Protein phosphatase 1 regulatory subunit 12A (PPP1R12A), Homo sapiens (entries 1 to 294 of 1176)

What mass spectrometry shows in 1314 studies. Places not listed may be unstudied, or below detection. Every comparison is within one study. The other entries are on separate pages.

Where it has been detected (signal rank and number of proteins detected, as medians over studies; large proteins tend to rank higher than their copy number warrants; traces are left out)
• stem cell-derived cardiomyocyte aggregates; #56 of 4000 (1 study)
• skin-derived mast cells; #64 of 4100 (1 study)
• menstrual blood-derived mesenchymal stem cells; #42 of 1300 (1 study)
• HFFF2 cells; #160 of 6700 (1 study)
• fibroblasts (Homo sapiens with Murine respirovirus); #210 of 7300 (1 study)
• MRC-5 cells (Homo sapiens with Simian adenovirus Y25 with Severe acute respiratory syndrome coronavirus 2); #220 of 5900 (1 study)
• iPSC-derived retinal pigment epithelium; #250 of 7600 (1 study)
• valve interstitial cells; #260 of 7600 (1 study)
• kidney tubular epithelial cells; #300 of 9200 (1 study)
• astrocytes (Homo sapiens with Severe acute respiratory syndrome coronavirus 2); #240 of 5600 (1 study)
• HFFF-TERT fibroblasts (Homo sapiens with Human betaherpesvirus 5); #270 of 7000 (2 studies, 210 to 340)
• TIG-3 cells; #280 of 6700 (1 study)
• astrocytes (Homo sapiens with Human immunodeficiency virus 1 with Severe acute respiratory syndrome coronavirus 2); #260 of 5600 (1 study)
• HK-2 cells (Homo sapiens with Severe acute respiratory syndrome coronavirus 2); #240 of 4300 (1 study)
• AC16 cells (Homo sapiens with Severe acute respiratory syndrome coronavirus 2); #240 of 4400 (1 study)
• MCF7 and T47D cells; #330 of 7400 (1 study)
• LM2 cells; #340 of 7400 (1 study)
• HFFF2 cells (Homo sapiens with Human betaherpesvirus 5); #330 of 6800 (1 study)
• 1BR3-hTERT cells; #360 of 7400 (1 study)
• NCI-H1568 cells; #360 of 7200 (1 study)
• colon submucosa/wall; #240 of 3000 (1 study)
• KBM-7 cells; #380 of 7500 (1 study)
• embryoid bodies; #370 of 7200 (1 study)
• ovarian clear cell carcinoma cells; #350 of 6100 (1 study)
• meibomian gland carcinoma cells; #280 of 3800 (1 study)
• SaOS-2 cells; #390 of 7000 (1 study)
• pleura; #350 of 5500 (1 study)
• Ewing sarcoma cells; #400 of 7300 (1 study)
• tumor; #380 of 6200 (1 study)
• osteoblasts; #410 of 7100 (1 study)
• pancreatic neuroendocrine neoplasm; #410 of 7000 (1 study)
• SNU-C5 cells (Homo sapiens with Escherichia coli); #490 of 9100 (1 study)
• BJ-5ta cells; #420 of 6400 (1 study)
• SNU-C5 cells; #480 of 8000 (1 study)
• KM12L4a cells; #400 of 5600 (1 study)
• synovial fibroblasts; #350 of 4100 (2 studies, 150 to 550)
• urothelial cells (Homo sapiens with BK polyomavirus); #480 of 7500 (1 study)
• A-498 cells; #480 of 7400 (1 study)
• HaCaT cells (Homo sapiens with Human alphaherpesvirus 1); #420 of 5800 (1 study)
• urothelial cells; #490 of 7500 (1 study)
• CHME3 cells; #350 of 3800 (1 study)
• dermal interstitial fluid; #200 of 1300 (1 study)
• skin fibroblasts; #350 of 3800 (9 studies, middle half 260 to 560)
• giant cell tumor of bone cells; #490 of 7000 (1 study)
• iPSC-derived astrocytes (Homo sapiens with JC polyomavirus); #510 of 7600 (1 study)
• BeWo b30 cells; #370 of 4000 (1 study)
• GSC456 glioblastoma stem cells; #500 of 7000 (1 study)
• fibroblasts; #460 of 5700 (6 studies, 210 to 1300)
• MEL202 R625G-DEG cells; #540 of 7900 (1 study)
• HFFF-TERT fibroblasts; #510 of 6900 (2 studies, 190 to 820)
• HCCLM3 cells; #470 of 5800 (1 study)
• myoblasts (Homo sapiens with Zika virus); #360 of 3300 (1 study)
• mammary epithelial and breast cancer cell lines; #410 of 4300 (1 study)
• osteosarcoma cells; #530 of 7100 (1 study)
• HFFF-TERT fibroblasts (Homo sapiens with Vaccinia virus); #520 of 6900 (2 studies, 210 to 830)
• fibroblasts (Homo sapiens with human cytomegalovirus); #520 of 6600 (1 study)
• mesangial cells; #530 of 6800 (1 study)
• NALM-6 cells; #580 of 8100 (1 study)
• MRC-5 cells; #380 of 3500 (3 studies, 210 to 750)
• SK-N-SH cells (Homo sapiens with Severe acute respiratory syndrome coronavirus 2); #450 of 4600 (1 study)
• luminal progenitor cells; #520 of 5800 (1 study)
• nasal mucosa; #430 of 4000 (1 study)
• endothelial cells; #440 of 4300 (1 study)
• A549 cells (Homo sapiens with Simian adenovirus Y25 with Severe acute respiratory syndrome coronavirus 2); #540 of 6400 (1 study)
• LN-18 cells; #320 of 2300 (1 study)
• pericytes (Homo sapiens with Severe acute respiratory syndrome coronavirus 2); #550 of 6500 (1 study)
• hTERT RPE-1 cells; #590 of 7100 (3 studies, 280 to 950)
• spleen; #400 of 3200 (1 study)
• pericytes (Homo sapiens with Human immunodeficiency virus 1 with Severe acute respiratory syndrome coronavirus 2); #570 of 6500 (1 study)
• OCI-Ly1 cells; #630 of 7900 (1 study)
• 1321N1 cells; #740 of 11000 (1 study)
• iPSC-derived cardiac cells; #590 of 6800 (1 study)
• fibroblasts (Homo sapiens with Human betaherpesvirus 5); #590 of 6900 (1 study)
• renal proximal tubular epithelial cells; #620 of 7500 (1 study)
• SCC13 cells; #470 of 4400 (1 study)
• HPNE cells; #510 of 4900 (1 study)
• SNU-423 cells; #590 of 6600 (1 study)
• cervical squamous cell carcinoma cells; #580 of 6300 (1 study)
• testis; #550 of 5700 (1 study)
• cancer-associated fibroblasts; #600 of 6700 (2 studies, 420 to 770)
• cancer cell lines; #610 of 6900 (2 studies, 380 to 840)
• U251 cells; #540 of 5400 (3 studies, 380 to 550)
• renal proximal tubular epithelial cells (Homo sapiens with BK polyomavirus); #650 of 7500 (1 study)
• KMS-34 cells; #510 of 4700 (1 study)
• iPSC-derived neuronal cells; #660 of 7600 (1 study)
• mesenchymal stem cells; #520 of 4800 (4 studies, 390 to 860)
• dermal fibroblasts; #550 of 5300 (10 studies, middle half 420 to 780)
• Hep3B2.1-7 cells; #620 of 6600 (1 study)
• lentoid bodies; #710 of 8700 (1 study)
• iPSC-derived neural cells; #710 of 8300 (1 study)
• NCI-H929 cells; #720 of 8500 (1 study)
• ARPE-19 cells; #640 of 6600 (2 studies, 190 to 1100)
• cultured breast cell line; #660 of 6900 (1 study)
• HLE-B3 cells; #540 of 4600 (1 study)
• Flp-In 293 cells; #730 of 7700 (1 study)
• embryonic stem cells; #710 of 7200 (5 studies, 390 to 1500)
• LNCaP AI cells; #690 of 6700 (1 study)
• Hs 578T cells; #630 of 5600 (2 studies, 590 to 680)
• BT-20 cells; #760 of 8100 (1 study)
• JJN-3 cells; #780 of 8400 (1 study)
• HFE145 cells; #410 of 2400 (1 study)
• bone marrow mesenchymal stromal cells; #590 of 4800 (2 studies, 400 to 780)
• SW1990 cells; #710 of 7000 (1 study)
• infrarenal aorta; #420 of 2300 (1 study)
• SET-2 cells; #660 of 5900 (1 study)
• WI-38 cells; #440 of 2500 (1 study)
• entorhinal cortex; #610 of 4800 (1 study)
• bone marrow stromal stem cells; #530 of 3700 (1 study)
• synovial membrane; #740 of 7000 (1 study)
• T-ALL cells; #770 of 7500 (1 study)
• A549-hACE2 cells (Homo sapiens with Severe acute respiratory syndrome coronavirus 2); #730 of 6700 (1 study)
• fibroblastic foci; #460 of 2700 (1 study)
• foreskin fibroblasts; #490 of 3000 (3 studies, 86 to 1100)
• GAMG cells; #760 of 7000 (2 studies, 500 to 1000)
• bone marrow stromal cells; #480 of 2800 (2 studies, 450 to 520)
• A549-hACE2 cells; #750 of 6700 (1 study)
• internal thoracic artery endothelial cells; #510 of 3000 (1 study)
• SGBS preadipocytes; #480 of 2600 (1 study)
• bone marrow mesenchymal stem cells; #700 of 5500 (2 studies, 570 to 830)
• RERF-LC-KJ cells; #540 of 3300 (1 study)
• CA1 region of hippocampus; #690 of 5300 (1 study)
• HFF-1 cells; #650 of 4700 (4 studies, 530 to 1100)
• BT-549 cells; #730 of 5900 (4 studies, 390 to 1900)
• hepatic stellate cells; #760 of 6400 (1 study)
• memory T cells; #710 of 5500 (1 study)
• Tig120 fibroblasts; #560 of 3500 (1 study)
• breast cell lines; #460 of 2300 (1 study)
• kidney tubulointerstitium; #790 of 6800 (1 study)
• CHP-212 cells; #420 of 1900 (1 study)
• lymphoblastoid cells; #580 of 3600 (2 studies, 570 to 590)
• outer foreskin; #240 of 600 (1 study)
• pericytes; #780 of 6500 (1 study)
• KGN cells; #620 of 4100 (3 studies, 590 to 1000)
• cardiac organoids; #710 of 5200 (2 studies, 520 to 890)
• retinal pigment epithelium; #830 of 7100 (1 study)
• N/TERT-1 keratinocytes; #820 of 6900 (1 study)
• urinary bladder; #670 of 4600 (1 study)
• OKF6/TERT1 cells; #640 of 4100 (1 study)
• dermal lymphatic endothelial cells; #680 of 4600 (1 study)
• IGROV1 cells; #720 of 5200 (1 study)
• OPM-2 cells; #900 of 8100 (1 study)
• LS180 cells; #1100 of 11000 (1 study)
• blood platelets; #520 of 2600 (4 studies, 260 to 610)
• bone marrow-derived mesenchymal stromal cells; #260 of 650 (1 study)
• HFF-1 cells (Homo sapiens with Human betaherpesvirus 5); #730 of 5100 (1 study)
• LX-2 cells; #880 of 7300 (2 studies, 870 to 880)
• dental pulp stem cells; #680 of 4400 (1 study)
• SCC61 cells; #590 of 3300 (1 study)
• skin tumor; #830 of 6500 (1 study)
• podocytes; #530 of 2700 (2 studies, 530 to 540)
• RC-K8 cells; #920 of 7800 (1 study)
• urothelial tumoroids; #640 of 3800 (1 study)
• placental villi (Homo sapiens with Zika virus); #600 of 3200 (1 study)
• SKOV3-IP1 cells; #840 of 6300 (1 study)
• iPSC-derived myoblasts; #800 of 5700 (1 study)
• platelets; #630 of 3500 (5 studies, 180 to 820)
• BJ fibroblasts; #540 of 2500 (1 study)
• bone marrow leukemic blasts; #500 of 2200 (1 study)
• HT-1080 cells; #770 of 5000 (5 studies, 490 to 2800)
• CD4+CCR6+ T cells; #770 of 5000 (1 study)
• neutrophils; #600 of 3100 (4 studies, 340 to 1200)
• SK-OV-3 cells; #720 of 4400 (4 studies, 670 to 1100)
• right atrium; #790 of 5200 (2 studies, 540 to 1000)
• B cells; #770 of 4900 (2 studies, 170 to 1400)
• RPE1 cells; #680 of 3800 (4 studies, 530 to 1400)
• placental villi; #630 of 3200 (1 study)
• H9 embryonic stem cells; #750 of 4600 (1 study)
• SeAx cells; #650 of 3500 (1 study)
• MD55A3 cells; #970 of 7700 (1 study)
• OV81.2 cells; #950 of 7200 (1 study)
• glomerulus; #480 of 1800 (5 studies, 300 to 1000)
• HFF-1 cells (Homo sapiens with Monkeypox virus); #620 of 3000 (1 study)
• low-grade serous ovarian carcinoma cell lines; #840 of 5500 (1 study)
• NT2 cells; #890 of 6100 (2 studies, 480 to 1300)
• inner foreskin; #270 of 580 (1 study)
• blood neutrophils; #710 of 3900 (8 studies, middle half 650 to 810)
• MDA-MB-231 cells; #740 of 4200 (39 studies, middle half 550 to 1200)
• naive T cells; #850 of 5400 (1 study)
• SK-N-SH cells (Homo sapiens with West Nile virus); #660 of 3200 (1 study)
• induced pluripotent stem cells; #1000 of 7200 (19 studies, middle half 780 to 1600)
• neuroepithelial stem cells; #670 of 3200 (1 study)
• UT-7 cells; #900 of 5900 (1 study)
• stem cell-derived cerebral organoids; #880 of 5600 (1 study)
• femoral artery; #720 of 3600 (1 study)
• bladder cancer cell lines; #830 of 4900 (1 study)
• HUVEC-CS cells; #920 of 5900 (1 study)
• C-28/I2 cells; #740 of 3800 (1 study)
• SK-N-SH cells; #690 of 3300 (1 study)
• endometrium; #750 of 4000 (1 study)
• adipose-derived stem cells; #670 of 3100 (1 study)
• glomeruli; #520 of 1900 (3 studies, 340 to 660)
• dermal microvascular endothelial cells; #990 of 6700 (2 studies, 470 to 1500)
• KURAMOCHI cells; #860 of 5100 (1 study)
• VL-17A cells; #950 of 6100 (1 study)
• bronchial epithelial cells (Homo sapiens with Severe acute respiratory syndrome-related coronavirus); #900 of 5400 (1 study)
• pancreatic tumor; #870 of 5100 (4 studies, 830 to 1400)
• Ewing sarcoma xenograft tumors (Homo sapiens with Mus musculus); #910 of 5600 (1 study)
• SD-1 cells; #920 of 5700 (1 study)
• bronchial epithelial cells (Homo sapiens with Severe acute respiratory syndrome coronavirus 2); #900 of 5400 (1 study)
• prefrontal cortex; #1100 of 8500 (1 study)
• left atrial appendage; #580 of 2200 (1 study)
• SK-N-SH cells (Homo sapiens with Japanese encephalitis virus); #700 of 3200 (1 study)
• neural stem cell spheroids; #640 of 2600 (1 study)
• MDA-MB-231-LM2 cells; #930 of 5600 (1 study)
• astrocytes; #790 of 4000 (3 studies, 240 to 1100)
• kidney tubules; #880 of 5000 (1 study)
• DAOY cells; #970 of 5900 (2 studies, 920 to 1000)
• Huh7 cells (Homo sapiens with SARS coronavirus); #1000 of 6500 (1 study)
• HEL92.1.7 cells; #970 of 5800 (1 study)
• SUM159PT cells; #950 of 5600 (6 studies, 380 to 2400)
• thoracic aorta; #1000 of 6800 (1 study)
• myoblasts; #660 of 2700 (2 studies, 390 to 940)
• HPAC cells; #840 of 4300 (2 studies, 790 to 890)
• RD cells; #1100 of 7700 (2 studies, 1100 to 1200)
• HFFF-TERT fibroblasts (Homo sapiens with human cytomegalovirus); #980 of 5800 (1 study)
• H1299 cells; #1100 of 7300 (3 studies, 370 to 1900)
• LP-1 cells; #1200 of 8100 (1 study)
• ML-2 cells; #1000 of 5800 (1 study)
• LS1034 cells; #1200 of 7900 (1 study)
• A549 cells (Homo sapiens with Human adenovirus C serotype 5); #980 of 5600 (1 study)
• EA.hy926 cells; #1200 of 7900 (2 studies, 1000 to 1300)
• A1847 cells; #870 of 4400 (1 study)
• lymphoma cell lines; #1300 of 9100 (1 study)
• K029A cells; #1100 of 6600 (1 study)
• CaOV3 cells; #940 of 5000 (1 study)
• iPSC-derived astrocytes; #1100 of 6800 (4 studies, 660 to 1900)
• regulatory T cells; #740 of 3100 (1 study)
• left atrium; #970 of 5300 (1 study)
• liver spheroids; #1000 of 5900 (1 study)
• SK-MEL-28 cells; #1400 of 11000 (1 study)
• olfactory neuroepithelial cells; #730 of 2900 (1 study)
• melanoma; #1200 of 7300 (3 studies, 850 to 2000)
• mitral valve; #730 of 3000 (1 study)
• 143B cells; #910 of 4500 (1 study)
• pancreatic tumor stroma; #590 of 1900 (1 study)
• SEM cells; #1200 of 8100 (1 study)
• Burkitt lymphoma tumor; #950 of 4900 (1 study)
• midbrain organoids; #900 of 4400 (2 studies, 780 to 1000)
• coronary artery endothelial cells; #850 of 3900 (4 studies, 300 to 1700)
• RCC4 cells; #1100 of 6300 (1 study)
• endometrial organoids; #450 of 1100 (1 study)
• HMC3 cells; #1200 of 8100 (2 studies, 1100 to 1400)
• EBC-1 cells; #970 of 5000 (2 studies, 650 to 1300)
• PNT1A cells; #1000 of 5300 (1 study)
• intestine; #640 of 2200 (1 study)
• pancreatic stroma; #620 of 2000 (1 study)
• CD3+ T cells; #780 of 3100 (1 study)
• umbilical cord blood; #650 of 2200 (1 study)
• aortic endothelial cells; #1100 of 6100 (2 studies, 640 to 1600)
• TT cells; #1300 of 8100 (1 study)
• HPAF-II cells; #870 of 3800 (2 studies, 680 to 1100)
• RS4;11 cells; #1100 of 5800 (1 study)
• blood outgrowth endothelial cells; #1300 of 8300 (1 study)
• CD34+ hematopoietic stem/progenitor cells; #1200 of 7000 (1 study)
• MM.1S cells; #1100 of 5600 (8 studies, middle half 600 to 1300)
• A549 cells (Homo sapiens with Influenza A virus); #1200 of 7100 (4 studies, 720 to 1500)
• umbilical artery; #320 of 500 (1 study)
• placenta barrier model; #1200 of 7000 (1 study)
• testicular peritubular cells; #730 of 2600 (2 studies, 400 to 1100)
• A549 cells; #1100 of 6200 (30 studies, middle half 800 to 1700)
• U1 cells (Homo sapiens with Human immunodeficiency virus 1); #1200 of 6400 (1 study)
• SK-BR-3 cells; #1100 of 5700 (2 studies, 680 to 1500)
• neural stem cells; #1300 of 8400 (2 studies, 1300 to 1400)
• RPTEC/TERT1 cells; #750 of 2700 (1 study)
• aortic smooth muscle cells; #1100 of 5300 (1 study)
• MCF-7 cells; #1000 of 4800 (28 studies, middle half 820 to 1400)
• Huh7 cells (Homo sapiens with Severe acute respiratory syndrome coronavirus 2); #1100 of 5900 (2 studies, 600 to 1600)
• SIG-M5 cells; #1100 of 5800 (1 study)
• JSQ-3 cells; #830 of 3300 (1 study)
• dorsolateral prefrontal cortex; #780 of 2800 (1 study)
• visceral adipose tissue; #730 of 2500 (1 study)
• ERα-CALUX cells; #1000 of 4700 (1 study)
• conventional CD4+ T cells; #800 of 3000 (1 study)
• colorectal cancer organoids; #1200 of 6200 (3 studies, 1000 to 2600)
• ovarian carcinoma; #980 of 4400 (1 study)
• KCNR cells; #1400 of 8700 (1 study)
• SK-MEL-147 cells; #1300 of 8000 (1 study)
• HUVEC; #1100 of 6000 (7 studies, 870 to 2300)
• HK-2 cells; #1000 of 4600 (2 studies, 910 to 1100)
• LPS141 cells; #1200 of 6600 (1 study)
• cholangiocytes; #1300 of 7500 (1 study)
• breast; #980 of 4200 (4 studies, 660 to 2400)
• choroid plexus organoids; #1200 of 6300 (1 study)
• CD8+ CAR-T cells; #1200 of 6400 (1 study)
• PSN1 cells; #1400 of 8900 (1 study)
• pancreatic duct-like organoids; #1100 of 5200 (2 studies, 940 to 1200)
• RKO cells; #1200 of 5900 (7 studies, 270 to 2200)
• A2780 cells; #1200 of 6100 (4 studies, 500 to 1600)
• iPSC-derived cardioids; #1000 of 4600 (1 study)
• A549 cells (Homo sapiens with Influenza B virus); #1100 of 5300 (1 study)
• HaCaT cells; #1100 of 4900 (6 studies, 450 to 1400)
• Mast97 cells; #1400 of 8700 (1 study)
• OVSAHO cells; #1100 of 5000 (1 study)
• glioma stem cells; #1300 of 7000 (3 studies, 1300 to 2100)